# LOC101244808 ATP synthase subunit O, mitochondrial in Solanum lycopersicum

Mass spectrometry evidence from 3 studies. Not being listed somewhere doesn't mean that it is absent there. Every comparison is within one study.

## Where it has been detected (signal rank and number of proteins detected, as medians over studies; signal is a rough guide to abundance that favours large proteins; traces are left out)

• stamen	#150 of 2100 (1 study)
• leaf	#220 of 2100 (1 study)

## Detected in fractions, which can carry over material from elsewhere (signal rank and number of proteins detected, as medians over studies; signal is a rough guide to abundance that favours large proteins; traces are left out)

• phloem exudate	#480 of 1900 (1 study)